gpm1 – Phosphoglycerate mutase, Schizosaccharomyces pombe

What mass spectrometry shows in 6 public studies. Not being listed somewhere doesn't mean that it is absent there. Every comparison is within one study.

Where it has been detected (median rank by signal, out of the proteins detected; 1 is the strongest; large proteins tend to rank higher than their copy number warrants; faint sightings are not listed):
- cultured cells: no. 12 of 1800 (4 studies, 8 to 23)

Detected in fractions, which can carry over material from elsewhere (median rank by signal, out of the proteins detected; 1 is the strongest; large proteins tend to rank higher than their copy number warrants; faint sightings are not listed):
- cultured cells, culture medium: no. 13 of 2800 (1 study)

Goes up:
- phosphate-free medium for 24 h vs before starvation [Schizosaccharomyces pombe whole-cell lysates]: 1.4×
- phosphate starvation for 12 h vs phosphate-replete medium [culture medium of Schizosaccharomyces pombe cells grown in defined synthetic medium for 12 h]: 2× (n=3)

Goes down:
- thiamine (6 h, slp1 repression) vs 0 h [fission yeast p41-nmt1:slp1 cells grown in EMM]: 2.1× (n=4)